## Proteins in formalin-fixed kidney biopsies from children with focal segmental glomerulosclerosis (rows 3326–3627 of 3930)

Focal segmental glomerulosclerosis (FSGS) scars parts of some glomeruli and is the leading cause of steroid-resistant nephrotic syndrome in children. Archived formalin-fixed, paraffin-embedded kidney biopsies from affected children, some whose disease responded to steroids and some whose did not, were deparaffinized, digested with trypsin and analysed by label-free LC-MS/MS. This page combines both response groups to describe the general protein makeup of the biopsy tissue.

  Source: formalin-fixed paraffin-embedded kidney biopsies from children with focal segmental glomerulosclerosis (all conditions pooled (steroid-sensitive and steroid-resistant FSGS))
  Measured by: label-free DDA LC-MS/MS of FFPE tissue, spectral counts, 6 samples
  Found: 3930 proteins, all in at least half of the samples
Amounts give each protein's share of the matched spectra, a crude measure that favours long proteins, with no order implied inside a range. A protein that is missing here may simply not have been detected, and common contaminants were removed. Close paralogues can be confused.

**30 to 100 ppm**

| Gene | Name |
| --- | --- |
| ABCD4 | Lysosomal cobalamin transporter ABCD4 |
| APIP | Methylthioribulose-1-phosphate dehydratase |
| APOC1 | Apolipoprotein C-I |
| ARFGEF2 | Brefeldin A-inhibited guanine nucleotide-exchange protein 2 |
| ARHGAP5 | Rho GTPase-activating protein 5 |
| ARPC5 | Actin-related protein 2/3 complex subunit 5 |
| BLOC1S3 | Biogenesis of lysosome-related organelles complex 1 subunit 3 |
| CDK9 | Cyclin-dependent kinase 9 |
| CES1 | Liver carboxylesterase 1 |
| CHKB | Choline/ethanolamine kinase |
| CIAO3 | Cytosolic iron-sulfur assembly component 3 |
| CRADD | Death domain-containing protein CRADD |
| CSNK1D | Casein kinase I isoform delta |
| CWF19L1 | CWF19-like protein 1 |
| CYTH2 | Cytohesin-2 |
| DEPTOR | DEP domain-containing mTOR-interacting protein |
| DHX36 | ATP-dependent DNA/RNA helicase DHX36 |
| DNAJC3 | DnaJ homolog subfamily C member 3 |
| EMC10 | ER membrane protein complex subunit 10 |
| ESRRA | Steroid hormone receptor ERR1 |
| EXD2 | Exonuclease 3'-5' domain-containing protein 2 |
| EXOC5 | Exocyst complex component 5 |
| EXOG | Nuclease EXOG, mitochondrial |
| EXOSC4 | Exosome complex component RRP41 |
| EXOSC6 | Exosome complex component MTR3 |
| FIBP | Acidic fibroblast growth factor intracellular-binding protein |
| FN3KRP | Ketosamine-3-kinase |
| GGA2 | ADP-ribosylation factor-binding protein GGA2 |
| GIMAP4 | GTPase IMAP family member 4 |
| GNG2 | Guanine nucleotide-binding protein G(I)/G(S)/G(O) subunit gamma-2 |
| GOLGA4 | Golgin subfamily A member 4 |
| GPR89A | Golgi pH regulator A |
| GTF3C4 | General transcription factor 3C polypeptide 4 |
| GUK1 | Guanylate kinase |
| HARS2 | Histidine--tRNA ligase, mitochondrial |
| HRC | Sarcoplasmic reticulum histidine-rich calcium-binding protein |
| HTRA1 | Serine protease HTRA1 |
| IER3IP1 | Immediate early response 3-interacting protein 1 |
| IFI16 | Gamma-interferon-inducible protein 16 |
| IFITM3 | Interferon-induced transmembrane protein 3 |
| INTS3 | Integrator complex subunit 3 |
| INTS5 | Integrator complex subunit 5 |
| ISG15 | Ubiquitin-like protein ISG15 |
| KDM1A | Lysine-specific histone demethylase 1A |
| KIF2A | Kinesin-like protein KIF2A |
| LSM7 | U6 snRNA-associated Sm-like protein LSm7 |
| MARCKS | Myristoylated alanine-rich C-kinase substrate |
| MOCS3 | Adenylyltransferase and sulfurtransferase MOCS3 |
| MRPS21 | Small ribosomal subunit protein bS21m |
| MTMR12 | Myotubularin-related protein 12 |
| MTRES1 | Mitochondrial transcription rescue factor 1 |
| MTX2 | Metaxin-2 |
| NCK2 | Cytoplasmic protein NCK2 |
| NCOA7 | Nuclear receptor coactivator 7 |
| NOC3L | Nucleolar complex protein 3 homolog |
| NUP85 | Nuclear pore complex protein Nup85 |
| OXA1L | Mitochondrial inner membrane protein OXA1L |
| PARP10 | Protein mono-ADP-ribosyltransferase PARP10 |
| PGLYRP2 | N-acetylmuramoyl-L-alanine amidase |
| PHYKPL | 5-phosphohydroxy-L-lysine phospho-lyase |
| PIGT | GPI-anchor transamidase component PIGT |
| PIK3C2A | Phosphatidylinositol 4-phosphate 3-kinase C2 domain-containing subunit alpha |
| PIP4P1 | Type 1 phosphatidylinositol 4,5-bisphosphate 4-phosphatase |
| PLEKHF2 | Pleckstrin homology domain-containing family F member 2 |
| POLR2E | DNA-directed RNA polymerases I, II, and III subunit RPABC1 |
| POLR2G | DNA-directed RNA polymerase II subunit RPB7 |
| POP1 | Ribonucleases P/MRP protein subunit POP1 |
| PPP1R16A | Protein phosphatase 1 regulatory subunit 16A |
| PPP4R1 | Serine/threonine-protein phosphatase 4 regulatory subunit 1 |
| PRPF3 | U4/U6 small nuclear ribonucleoprotein Prp3 |
| PRTN3 | Myeloblastin |
| PSMG2 | Proteasome assembly chaperone 2 |
| PTGIS | Prostacyclin synthase |
| PTPN9 | Tyrosine-protein phosphatase non-receptor type 9 |
| PTPRJ | Receptor-type tyrosine-protein phosphatase eta |
| RAB23 | Ras-related protein Rab-23 |
| RABEP1 | Rab GTPase-binding effector protein 1 |
| RAVER1 | Ribonucleoprotein PTB-binding 1 |
| RBM17 | Splicing factor 45 |
| S100A6 | Protein S100-A6 |
| SELENOH | Selenoprotein H |
| SLC25A46 | Mitochondrial outer membrane protein SLC25A46 |
| SLC39A14 | Metal cation symporter ZIP14 |
| SLC43A2 | Large neutral amino acids transporter small subunit 4 |
| SLCO2A1 | Solute carrier organic anion transporter family member 2A1 |
| SMTNL2 | Smoothelin-like protein 2 |
| SNAPIN | SNARE-associated protein Snapin |
| SNX8 | Sorting nexin-8 |
| SORL1 | Sortilin-related receptor |
| SPCS2 | Signal peptidase complex subunit 2 |
| SPNS1 | Protein spinster homolog 1 |
| STRN4 | Striatin-4 |
| SUGP2 | SURP and G-patch domain-containing protein 2 |
| TACC1 | Transforming acidic coiled-coil-containing protein 1 |
| TANGO2 | Transport and Golgi organization protein 2 homolog |
| TIGAR | Fructose-2,6-bisphosphatase TIGAR |
| TLR3 | Toll-like receptor 3 |
| TOR1A | Torsin-1A |
| TOR1AIP2 | Torsin-1A-interacting protein 2, isoform IFRG15 |
| TPCN1 | Two pore channel protein 1 |
| TPD52L1 | Tumor protein D53 |
| TPSB2 | Tryptase beta-2 |
| TRAPPC12 | Trafficking protein particle complex subunit 12 |
| TRIM4 | E3 ubiquitin-protein ligase TRIM4 |
| TRPV4 | Transient receptor potential cation channel subfamily V member 4 |
| UACA | Uveal autoantigen with coiled-coil domains and ankyrin repeats |
| UBAC1 | Ubiquitin-associated domain-containing protein 1 |
| UBE3A | Ubiquitin-protein ligase E3A |
| USP8 | Ubiquitin carboxyl-terminal hydrolase 8 |
| WDFY1 | WD repeat and FYVE domain-containing protein 1 |
| WRNIP1 | ATPase WRNIP1 |
| XPO5 | Exportin-5 |

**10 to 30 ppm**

| Gene name | Description |
| --- | --- |
| AAAS | Aladin |
| ACTBL2 | Beta-actin-like protein 2 |
| ADGRG1 | Adhesion G-protein coupled receptor G1 |
| AGFG2 | Arf-GAP domain and FG repeat-containing protein 2 |
| AGO1 | Protein argonaute-1 |
| AGPAT5 | 1-acyl-sn-glycerol-3-phosphate acyltransferase epsilon |
| ANKHD1 | Ankyrin repeat and KH domain-containing protein 1 |
| ARID1B | AT-rich interactive domain-containing protein 1B |
| ARSF | Arylsulfatase F |
| ASCC2 | Activating signal cointegrator 1 complex subunit 2 |
| ATM | Serine-protein kinase ATM |
| BAG1 | BAG family molecular chaperone regulator 1 |
| BAK1 | Bcl-2 homologous antagonist/killer |
| BRAT1 | Integrator complex assembly factor BRAT1 |
| BRCC3 | Lys-63-specific deubiquitinase BRCC36 |
| BST1 | ADP-ribosyl cyclase/cyclic ADP-ribose hydrolase 2 |
| C1S | Complement C1s subcomponent |
| CASR | Extracellular calcium-sensing receptor |
| CDC42BPA | Serine/threonine-protein kinase MRCK alpha |
| CERT1 | Ceramide transfer protein |
| CFDP1 | Craniofacial development protein 1 |
| CFHR1 | Complement factor H-related protein 1 |
| CHMP1A | Charged multivesicular body protein 1a |
| CLCN5 | H(+)/Cl(-) exchange transporter 5 |
| CLTB | Clathrin light chain B |
| COG4 | Conserved oligomeric Golgi complex subunit 4 |
| COL7A1 | Collagen alpha-1(VII) chain |
| COX7A1 | Cytochrome c oxidase subunit 7A1, mitochondrial |
| CR1 | Complement receptor type 1 |
| CRNKL1 | Crooked neck-like protein 1 |
| CTBS | Di-N-acetylchitobiase |
| CTPS1 | CTP synthase 1 |
| CUL7 | Cullin-7 |
| CYP1B1 | Cytochrome P450 1B1 |
| CYS1 | Cystin-1 |
| DCAF8 | DDB1- and CUL4-associated factor 8 |
| DHX40 | Probable ATP-dependent RNA helicase DHX40 |
| DLG3 | Disks large homolog 3 |
| DNAH5 | Dynein axonemal heavy chain 5 |
| DNTTIP2 | Deoxynucleotidyltransferase terminal-interacting protein 2 |
| DPYD | Dihydropyrimidine dehydrogenase [NADP(+)] |
| EI24 | Etoposide-induced protein 2.4 homolog |
| ELAC2 | Zinc phosphodiesterase ELAC protein 2 |
| ELMO3 | Engulfment and cell motility protein 3 |
| ELN | Elastin |
| EML3 | Echinoderm microtubule-associated protein-like 3 |
| ENGASE | Cytosolic endo-beta-N-acetylglucosaminidase |
| EXOSC5 | Exosome complex component RRP46 |
| FAF1 | FAS-associated factor 1 |
| FAM107B | Protein FAM107B |
| FAM98C | Protein FAM98C |
| FRYL | Protein furry homolog-like |
| GAPVD1 | GTPase-activating protein and VPS9 domain-containing protein 1 |
| GGCT | Gamma-glutamylcyclotransferase |
| GHITM | Growth hormone-inducible transmembrane protein |
| GLMN | Glomulin |
| GLTPD2 | Glycolipid transfer protein domain-containing protein 2 |
| GOLGA8T | Golgin subfamily A member 8T |
| GRIPAP1 | GRIP1-associated protein 1 |
| GTF2B | Transcription initiation factor IIB |
| GTF2F1 | General transcription factor IIF subunit 1 |
| HERC4 | Probable E3 ubiquitin-protein ligase HERC4 |
| HSCB | Iron-sulfur cluster co-chaperone protein HscB |
| HSPBP1 | Hsp70-binding protein 1 |
| IGKV3D-15 | Immunoglobulin kappa variable 3D-15 |
| IGKV3D-20 | Immunoglobulin kappa variable 3D-20 |
| IKBKB | Inhibitor of nuclear factor kappa-B kinase subunit beta |
| INPP4A | Inositol polyphosphate-4-phosphatase type I A |
| INSR | Insulin receptor |
| INTS1 | Integrator complex subunit 1 |
| IRAG2 | Inositol 1,4,5-triphosphate receptor associated 2 |
| ISCU | Iron-sulfur cluster assembly enzyme ISCU |
| ITGB5 | Integrin beta-5 |
| KHDRBS3 | KH domain-containing, RNA-binding, signal transduction-associated protein 3 |
| KIF3A | Kinesin-like protein KIF3A |
| LCN2 | Neutrophil gelatinase-associated lipocalin |
| LRRK2 | Leucine-rich repeat serine/threonine-protein kinase 2 |
| LXN | Latexin |
| LYRM4 | LYR motif-containing protein 4 |
| MBD6 | Methyl-CpG-binding domain protein 6 |
| MGMT | Methylated-DNA--protein-cysteine methyltransferase |
| MISP | Mitotic interactor and substrate of PLK1 |
| MOXD1 | DBH-like monooxygenase protein 1 |
| MRPL2 | Large ribosomal subunit protein uL2m |
| MRPL57 | Large ribosomal subunit protein mL63 |
| MRPS10 | Small ribosomal subunit protein uS10m |
| MRRF | Ribosome-recycling factor, mitochondrial |
| MTFP1 | Mitochondrial fission process protein 1 |
| MYORG | Myogenesis-regulating glycosidase |
| MZB1 | Marginal zone B- and B1-cell-specific protein |
| MZT2A | Mitotic-spindle organizing protein 2A |
| NAA25 | N-alpha-acetyltransferase 25, NatB auxiliary subunit |
| NCKAP1L | Nck-associated protein 1-like |
| NCOA5 | Nuclear receptor coactivator 5 |
| NDUFAF2 | NADH dehydrogenase [ubiquinone] 1 alpha subcomplex assembly factor 2 |
| NDUFC2 | NADH dehydrogenase [ubiquinone] 1 subunit C2 |
| NEBL | Nebulette |
| NECAP1 | Adaptin ear-binding coat-associated protein 1 |
| NELFB | Negative elongation factor B |
| NFKB1 | Nuclear factor NF-kappa-B p105 subunit |
| NOC2L | Nucleolar complex protein 2 homolog |
| NOL9 | Polynucleotide 5'-hydroxyl-kinase NOL9 |
| NPC1 | NPC intracellular cholesterol transporter 1 |
| NPR1 | Atrial natriuretic peptide receptor 1 |
| NTMT1 | N-terminal Xaa-Pro-Lys N-methyltransferase 1 |
| NUDT12 | NAD-capped RNA hydrolase NUDT12 |
| NUMB | Protein numb homolog |
| OSBPL11 | Oxysterol-binding protein-related protein 11 |
| OXNAD1 | Oxidoreductase NAD-binding domain-containing protein 1 |
| P0DOX2 | Immunoglobulin alpha-2 heavy chain |
| PAFAH2 | Platelet-activating factor acetylhydrolase 2, cytoplasmic |
| PEX19 | Peroxisomal biogenesis factor 19 |
| PHKA2 | Phosphorylase b kinase regulatory subunit alpha, liver isoform |
| PIGO | GPI ethanolamine phosphate transferase 3, catalytic subunit |
| PITPNM1 | Membrane-associated phosphatidylinositol transfer protein 1 |
| PLA2G15 | Lysosomal phospholipase A and acyltransferase |
| PLA2G4F | Cytosolic phospholipase A2 zeta |
| PLXNB1 | Plexin-B1 |
| POGLUT3 | Protein O-glucosyltransferase 3 |
| PON1 | Serum paraoxonase/arylesterase 1 |
| PPID | Peptidyl-prolyl cis-trans isomerase D |
| PPP2R5E | Serine/threonine-protein phosphatase 2A 56 kDa regulatory subunit epsilon isoform |
| PPP5C | Serine/threonine-protein phosphatase 5 |
| PROCR | Endothelial protein C receptor |
| PRUNE1 | Exopolyphosphatase PRUNE1 |
| PWWP4 | Putative PWWP domain-containing DNA repair factor 4 |
| PYM1 | Partner of Y14 and mago |
| RAB1B | Ras-related protein Rab-1B |
| RAB4A | Ras-related protein Rab-4A |
| RAD23A | UV excision repair protein RAD23 homolog A |
| RALGAPA2 | Ral GTPase-activating protein subunit alpha-2 |
| RALGAPB | Ral GTPase-activating protein subunit beta |
| RBM15 | RNA-binding protein 15 |
| RBM28 | RNA-binding protein 28 |
| RFC1 | Replication factor C subunit 1 |
| RILP | Rab-interacting lysosomal protein |
| RIPK1 | Receptor-interacting serine/threonine-protein kinase 1 |
| RPL35 | Large ribosomal subunit protein uL29 |
| RPLP1 | Large ribosomal subunit protein P1 |
| RPRD2 | Regulation of nuclear pre-mRNA domain-containing protein 2 |
| RRM2B | Ribonucleoside-diphosphate reductase subunit M2 B |
| SDC4 | Syndecan-4 |
| SELENOM | Selenoprotein M |
| SFXN5 | Sideroflexin-5 |
| SGTA | Small glutamine-rich tetratricopeptide repeat-containing protein alpha |
| SHOC2 | Leucine-rich repeat protein SHOC-2 |
| SLC12A6 | Solute carrier family 12 member 6 |
| SLC34A3 | Sodium-dependent phosphate transport protein 2C |
| SLC37A4 | Glucose-6-phosphate exchanger SLC37A4 |
| SLC39A11 | Zinc transporter ZIP11 |
| SLC5A11 | Sodium/myo-inositol cotransporter 2 |
| SMCHD1 | Structural maintenance of chromosomes flexible hinge domain-containing protein 1 |
| SMPDL3A | Cyclic GMP-AMP phosphodiesterase SMPDL3A |
| SMYD5 | Protein-lysine N-trimethyltransferase SMYD5 |
| SPEG | Striated muscle preferentially expressed protein kinase |
| SPP2 | Secreted phosphoprotein 24 |
| SPRYD7 | SPRY domain-containing protein 7 |
| SPTBN4 | Spectrin beta chain, non-erythrocytic 4 |
| SPTLC1 | Serine palmitoyltransferase 1 |
| SRBD1 | S1 RNA-binding domain-containing protein 1 |
| STAM2 | Signal transducing adapter molecule 2 |
| STX18 | Syntaxin-18 |
| STX5 | Syntaxin-5 |
| SYNM | Synemin |
| TBCC | Tubulin-specific chaperone C |
| TCIRG1 | V-type proton ATPase 116 kDa subunit a 3 |
| TEP1 | Telomerase protein component 1 |
| TEX2 | Testis-expressed protein 2 |
| TFRC | Transferrin receptor protein 1 |
| THOC1 | THO complex subunit 1 |
| TMEM119 | Transmembrane protein 119 |
| TMEM14C | Transmembrane protein 14C |
| TP53BP1 | TP53-binding protein 1 |
| TPRG1L | Tumor protein p63-regulated gene 1-like protein |
| TRAM1 | Translocating chain-associated membrane protein 1 |
| TRIM2 | Tripartite motif-containing protein 2 |
| TRIM47 | E3 ubiquitin-protein ligase TRIM47 |
| TRMU | Mitochondrial tRNA-specific 2-thiouridylase 1 |
| TRPM4 | Transient receptor potential cation channel subfamily M member 4 |
| TTN | Titin |
| UBA7 | Ubiquitin-like modifier-activating enzyme 7 |
| UBL4A | Ubiquitin-like protein 4A |
| UBLCP1 | Ubiquitin-like domain-containing CTD phosphatase 1 |
| UCHL3 | Ubiquitin carboxyl-terminal hydrolase isozyme L3 |
| UPF2 | Regulator of nonsense transcripts 2 |
| USE1 | Vesicle transport protein USE1 |
| VARS2 | Valine--tRNA ligase, mitochondrial |
| WFS1 | Wolframin |
| YTHDC2 | 3'-5' RNA helicase YTHDC2 |
| ZER1 | Protein zer-1 homolog |